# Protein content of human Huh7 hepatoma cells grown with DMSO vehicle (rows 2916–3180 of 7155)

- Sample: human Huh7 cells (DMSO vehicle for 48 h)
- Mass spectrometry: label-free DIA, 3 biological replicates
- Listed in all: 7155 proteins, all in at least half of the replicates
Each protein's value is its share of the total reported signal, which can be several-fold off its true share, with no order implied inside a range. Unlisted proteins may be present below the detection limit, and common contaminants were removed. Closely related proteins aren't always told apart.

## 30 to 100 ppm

| Gene | Protein |
| --- | --- |
| AASDHPPT | L-aminoadipate-semialdehyde dehydrogenase-phosphopantetheinyl transferase |
| ACACA | Acetyl-CoA carboxylase 1 |
| ACAD10 | Acyl-CoA dehydrogenase family member 10 |
| ADI1 | Acireductone dioxygenase |
| ADO | 2-aminoethanethiol dioxygenase |
| ADPRS | ADP-ribosylhydrolase ARH3 |
| AFDN | Afadin |
| AGTRAP | Type-1 angiotensin II receptor-associated protein |
| AIFM2 | Ferroptosis suppressor protein 1 |
| AKAP13 | A-kinase anchor protein 13 |
| ANKFY1 | Rabankyrin-5 |
| ARIH1 | E3 ubiquitin-protein ligase ARIH1 |
| ARL2BP | ADP-ribosylation factor-like protein 2-binding protein |
| ARMC1 | Armadillo repeat-containing protein 1 |
| ARMC10 | Armadillo repeat-containing protein 10 |
| ARVCF | Splicing regulator ARVCF |
| ASCC2 | Activating signal cointegrator 1 complex subunit 2 |
| ASCC3 | Activating signal cointegrator 1 complex subunit 3 |
| ASF1B | Histone chaperone ASF1B |
| ATP6AP2 | Renin receptor |
| ATP6V1H | V-type proton ATPase subunit H |
| AUP1 | Lipid droplet-regulating VLDL assembly factor AUP1 |
| BCAS4 | Breast carcinoma-amplified sequence 4 |
| BCL10 | B-cell lymphoma/leukemia 10 |
| C19orf53 | Leydig cell tumor 10 kDa protein homolog |
| CASP3 | Caspase-3 |
| CASP7 | Caspase-7 |
| CCNL1 | Cyclin-L1 |
| CCS | Copper chaperone for superoxide dismutase |
| CD55 | Complement decay-accelerating factor |
| CDC123 | Translation initiation factor eIF2 assembly protein |
| CDC40 | Pre-mRNA-processing factor 17 |
| CDK2AP1 | Cyclin-dependent kinase 2-associated protein 1 |
| CGGBP1 | CGG triplet repeat-binding protein 1 |
| CHAF1B | Chromatin assembly factor 1 subunit B |
| CHMP4B | Charged multivesicular body protein 4b |
| CLIP1 | CAP-Gly domain-containing linker protein 1 |
| CMSS1 | Protein CMSS1 |
| CNOT9 | CCR4-NOT transcription complex subunit 9 |
| COA6 | Cytochrome c oxidase assembly factor 6 homolog |
| COG7 | Conserved oligomeric Golgi complex subunit 7 |
| COL18A1 | Collagen alpha-1(XVIII) chain |
| COL6A1 | Collagen alpha-1(VI) chain |
| CREB1 | Cyclic AMP-responsive element-binding protein 1 |
| CUL3 | Cullin-3 |
| CYP4F11 | Cytochrome P450 4F11 |
| DDAH1 | N(G),N(G)-dimethylarginine dimethylaminohydrolase 1 |
| DDX19A | ATP-dependent RNA helicase DDX19A |
| DDX20 | Probable ATP-dependent RNA helicase DDX20 |
| DDX41 | Probable ATP-dependent RNA helicase DDX41 |
| DDX49 | Probable ATP-dependent RNA helicase DDX49 |
| DNAJB6 | DnaJ homolog subfamily B member 6 |
| DNAJC2 | DnaJ homolog subfamily C member 2 |
| DOCK7 | Dedicator of cytokinesis protein 7 |
| DRAP1 | Dr1-associated corepressor |
| DUSP12 | Dual specificity protein phosphatase 12 |
| EARS2 | Nondiscriminating glutamyl-tRNA synthetase EARS2, mitochondrial |
| ECE1 | Endothelin-converting enzyme 1 |
| EI24 | Etoposide-induced protein 2.4 homolog |
| EIF4E2 | Eukaryotic translation initiation factor 4E type 2 |
| ELOVL1 | Very long chain fatty acid elongase 1 |
| EMC6 | ER membrane protein complex subunit 6 |
| EXD2 | Exonuclease 3'-5' domain-containing protein 2 |
| FADS1 | Acyl-CoA (8-3)-desaturase |
| FAF1 | FAS-associated factor 1 |
| FAM133B | Protein FAM133B |
| FAM177A1 | Protein FAM177A1 |
| FARP1 | FERM, ARHGEF and pleckstrin domain-containing protein 1 |
| FBXO22 | F-box only protein 22 |
| FDFT1 | Squalene synthase |
| FSD1 | Fibronectin type III and SPRY domain-containing protein 1 |
| GATAD2B | Transcriptional repressor p66-beta |
| GBF1 | Golgi-specific brefeldin A-resistance guanine nucleotide exchange factor 1 |
| GCLC | Glutamate--cysteine ligase catalytic subunit |
| GCLM | Glutamate--cysteine ligase regulatory subunit |
| GDAP1 | Ganglioside-induced differentiation-associated protein 1 |
| GLYR1 | Cytokine-like nuclear factor N-PAC |
| GNB1L | Guanine nucleotide-binding protein subunit beta-like protein 1 |
| GOPC | Golgi-associated PDZ and coiled-coil motif-containing protein |
| GPC1 | Glypican-1 |
| GPD1L | Glycerol-3-phosphate dehydrogenase 1-like protein |
| GPKOW | G-patch domain and KOW motifs-containing protein |
| GRN | Progranulin |
| GTF2B | Transcription initiation factor IIB |
| HAGH | Hydroxyacylglutathione hydrolase, mitochondrial |
| HDAC6 | Protein deacetylase HDAC6 |
| HEATR3 | HEAT repeat-containing protein 3 |
| HINT2 | Adenosine 5'-monophosphoramidase HINT2 |
| HMGCL | Hydroxymethylglutaryl-CoA lyase, mitochondrial |
| HMGCS1 | Hydroxymethylglutaryl-CoA synthase, cytoplasmic |
| HS2ST1 | Heparan sulfate 2-O-sulfotransferase 1 |
| ICMT | Protein-S-isoprenylcysteine O-methyltransferase |
| IMP3 | U3 small nucleolar ribonucleoprotein protein IMP3 |
| INTS1 | Integrator complex subunit 1 |
| INTS10 | Integrator complex subunit 10 |
| INTS14 | Integrator complex subunit 14 |
| INTS9 | Integrator complex subunit 9 |
| ISCU | Iron-sulfur cluster assembly enzyme ISCU |
| KCMF1 | E3 ubiquitin-protein ligase KCMF1 |
| KIFBP | KIF-binding protein |
| KIN | DNA/RNA-binding protein KIN17 |
| KITLG | Kit ligand |
| LACTB2 | Endoribonuclease LACTB2 |
| LIG1 | DNA ligase 1 |
| LPCAT1 | Lysophosphatidylcholine acyltransferase 1 |
| LPCAT3 | Lysophospholipid acyltransferase 5 |
| LRRC57 | Leucine-rich repeat-containing protein 57 |
| MAP1B | Microtubule-associated protein 1B |
| MAPK3 | Mitogen-activated protein kinase 3 |
| MAPKAPK3 | MAP kinase-activated protein kinase 3 |
| MEMO1 | Protein MEMO1 |
| MET | Hepatocyte growth factor receptor |
| METTL1 | tRNA (guanine-N(7)-)-methyltransferase |
| MFAP1 | Microfibrillar-associated protein 1 |
| MFF | Mitochondrial fission factor |
| MGST3 | Glutathione S-transferase 3, mitochondrial |
| MIEN1 | Migration and invasion enhancer 1 |
| MOB4 | MOB-like protein phocein |
| MRGBP | MRG/MORF4L-binding protein |
| MRPL19 | Large ribosomal subunit protein bL19m |
| MRPS14 | Small ribosomal subunit protein uS14m |
| MRPS18C | Small ribosomal subunit protein bS18m |
| MRPS25 | Small ribosomal subunit protein mS25 |
| MRPS33 | Small ribosomal subunit protein mS33 |
| MT-CO3 | Cytochrome c oxidase subunit 3 |
| MT-ND5 | NADH-ubiquinone oxidoreductase chain 5 |
| NCAPH2 | Condensin-2 complex subunit H2 |
| NCS1 | Neuronal calcium sensor 1 |
| NDRG2 | Protein NDRG2 |
| NDUFC1 | NADH dehydrogenase [ubiquinone] 1 subunit C1, mitochondrial |
| NELFA | Negative elongation factor A |
| NOL6 | Nucleolar protein 6 |
| NSUN4 | 5-cytosine rRNA methyltransferase NSUN4 |
| NTPCR | Cancer-related nucleoside-triphosphatase |
| NUFIP2 | FMR1-interacting protein NUFIP2 |
| NUP188 | Nucleoporin NUP188 |
| NUP35 | Nucleoporin NUP35 |
| ORC4 | Origin recognition complex subunit 4 |
| P4HA2 | Prolyl 4-hydroxylase subunit alpha-2 |
| PABIR2 | PABIR family member 2 |
| PAK4 | Serine/threonine-protein kinase PAK 4 |
| PARD6B | Partitioning defective 6 homolog beta |
| PBXIP1 | Pre-B-cell leukemia transcription factor-interacting protein 1 |
| PCM1 | Pericentriolar material 1 protein |
| PDPR | Pyruvate dehydrogenase phosphatase regulatory subunit, mitochondrial |
| PDS5B | Sister chromatid cohesion protein PDS5 homolog B |
| PDXDC1 | Pyridoxal-dependent decarboxylase domain-containing protein 1 |
| PEX19 | Peroxisomal biogenesis factor 19 |
| PHF23 | PHD finger protein 23 |
| PINX1 | PIN2/TERF1-interacting telomerase inhibitor 1 |
| PIP4P1 | Type 1 phosphatidylinositol 4,5-bisphosphate 4-phosphatase |
| PITPNA | Phosphatidylinositol transfer protein alpha isoform |
| PLOD2 | Procollagen-lysine,2-oxoglutarate 5-dioxygenase 2 |
| POLA2 | DNA polymerase alpha subunit B |
| POLR2A | DNA-directed RNA polymerase II subunit RPB1 |
| POLR2L | DNA-directed RNA polymerases I, II, and III subunit RPABC5 |
| POLR3D | DNA-directed RNA polymerase III subunit RPC4 |
| PPCS | Phosphopantothenate--cysteine ligase |
| PPM1B | Protein phosphatase 1B |
| PPP1R13L | RelA-associated inhibitor |
| PPP1R7 | Protein phosphatase 1 regulatory subunit 7 |
| PPP2R5D | Serine/threonine-protein phosphatase 2A 56 kDa regulatory subunit delta isoform |
| PPP4R3A | Serine/threonine-protein phosphatase 4 regulatory subunit 3A |
| PPT1 | Palmitoyl-protein thioesterase 1 |
| PPWD1 | Peptidylprolyl isomerase domain and WD repeat-containing protein 1 |
| PRC1 | Protein regulator of cytokinesis 1 |
| PRCP | Lysosomal Pro-X carboxypeptidase |
| PRKRA | Interferon-inducible double-stranded RNA-dependent protein kinase activator A |
| PRMT3 | Protein arginine N-methyltransferase 3 |
| PRNP | Major prion protein |
| PRP4K | Serine/threonine-protein kinase PRP4 homolog |
| PSMB9 | Proteasome subunit beta type-9 |
| PTK2 | Focal adhesion kinase 1 |
| PUDP | Pseudouridine-5'-phosphatase |
| PUS1 | Pseudouridylate synthase 1 homolog |
| PYCR3 | Pyrroline-5-carboxylate reductase 3 |
| QSOX2 | Sulfhydryl oxidase 2 |
| RAB3GAP1 | Rab3 GTPase-activating protein catalytic subunit |
| RAP2B | Ras-related protein Rap-2b |
| RBCK1 | RanBP-type and C3HC4-type zinc finger-containing protein 1 |
| RBFOX2 | RNA binding protein fox-1 homolog 2 |
| RBM5 | RNA-binding protein 5 |
| RDH13 | Retinol dehydrogenase 13 |
| REEP3 | Receptor expression-enhancing protein 3 |
| REXO4 | RNA exonuclease 4 |
| RFK | Riboflavin kinase |
| RNASET2 | Ribonuclease T2 |
| RPAP3 | RNA polymerase II-associated protein 3 |
| RPIA | Ribose-5-phosphate isomerase |
| RRP36 | Ribosomal RNA processing protein 36 homolog |
| SCAF8 | SR-related and CTD-associated factor 8 |
| SCAMP3 | Secretory carrier-associated membrane protein 3 |
| SCOC | Short coiled-coil protein |
| SEC14L2 | SEC14-like protein 2 |
| SEC16A | Protein transport protein Sec16A |
| SEC24A | Protein transport protein Sec24A |
| SEC63 | Translocation protein SEC63 homolog |
| SEPTIN8 | Septin-8 |
| SETD7 | Histone-lysine N-methyltransferase SETD7 |
| SFXN3 | Sideroflexin-3 |
| SIGMAR1 | Sigma non-opioid intracellular receptor 1 |
| SIRT1 | NAD-dependent protein deacetylase sirtuin-1 |
| SIRT5 | NAD-dependent protein deacylase sirtuin-5, mitochondrial |
| SIRT6 | NAD-dependent protein deacylase sirtuin-6 |
| SLC20A1 | Sodium-dependent phosphate transporter 1 |
| SLC25A13 | Electrogenic aspartate/glutamate antiporter SLC25A13, mitochondrial |
| SLC35E1 | Solute carrier family 35 member E1 |
| SLC39A11 | Zinc transporter ZIP11 |
| SLC44A2 | Choline transporter-like protein 2 |
| SLC6A6 | Sodium- and chloride-dependent taurine transporter |
| SMURF2 | E3 ubiquitin-protein ligase SMURF2 |
| SORT1 | Sortilin |
| SPAG9 | C-Jun-amino-terminal kinase-interacting protein 4 |
| SPEN | Msx2-interacting protein |
| SSH3 | Protein phosphatase Slingshot homolog 3 |
| SSU72 | RNA polymerase II subunit A C-terminal domain phosphatase SSU72 |
| STAM | Signal transducing adapter molecule 1 |
| STAMBP | STAM-binding protein |
| STRN3 | Striatin-3 |
| SUGP2 | SURP and G-patch domain-containing protein 2 |
| SURF1 | Surfeit locus protein 1 |
| SYNJ2BP | Synaptojanin-2-binding protein |
| TANK | TRAF family member-associated NF-kappa-B activator |
| TBC1D4 | TBC1 domain family member 4 |
| TBC1D5 | TBC1 domain family member 5 |
| TBCEL | Tubulin-specific chaperone cofactor E-like protein |
| TBL2 | Transducin beta-like protein 2 |
| TCF20 | Transcription factor 20 |
| TEX10 | Testis-expressed protein 10 |
| TJP2 | Tight junction protein 2 |
| TMA16 | Translation machinery-associated protein 16 |
| TMEM126A | Transmembrane protein 126A |
| TMEM132A | Transmembrane protein 132A |
| TMEM50A | Transmembrane protein 50A |
| TNFRSF6B | Tumor necrosis factor receptor superfamily member 6B |
| TNIK | TRAF2 and NCK-interacting protein kinase |
| TOX4 | TOX high mobility group box family member 4 |
| TRIOBP | TRIO and F-actin-binding protein |
| TRIR | Telomerase RNA component interacting RNase |
| TRMT1L | tRNA (guanine(27)-N(2))-dimethyltransferase |
| TRMT5 | tRNA (guanine(37)-N(1))-methyltransferase |
| TRNT1 | CCA tRNA nucleotidyltransferase 1, mitochondrial |
| TTC19 | Tetratricopeptide repeat protein 19, mitochondrial |
| TUBB4A | Tubulin beta-4A chain |
| TUBGCP3 | Gamma-tubulin complex component 3 |
| TUBGCP6 | Gamma-tubulin complex component 6 |
| TXN2 | Thioredoxin, mitochondrial |
| UAP1 | UDP-N-acetylhexosamine pyrophosphorylase |
| UBE2C | Ubiquitin-conjugating enzyme E2 C |
| UBE2H | Ubiquitin-conjugating enzyme E2 H |
| UBL4A | Ubiquitin-like protein 4A |
| UBTD2 | Ubiquitin domain-containing protein 2 |
| UBXN4 | UBX domain-containing protein 4 |
| UBXN7 | UBX domain-containing protein 7 |
| USP48 | Ubiquitin carboxyl-terminal hydrolase 48 |
| VAMP8 | Vesicle-associated membrane protein 8 |
| VCPIP1 | Deubiquitinating protein VCPIP1 |
| VIRMA | Protein virilizer homolog |
| WLS | Protein wntless homolog |
| XPO4 | Exportin-4 |
| YJU2 | Splicing factor YJU2 |
| YTHDF3 | YTH domain-containing family protein 3 |
| ZFP91 | E3 ubiquitin-protein ligase ZFP91 |
| ZMIZ1 | Zinc finger MIZ domain-containing protein 1 |
| ZNF428 | Zinc finger protein 428 |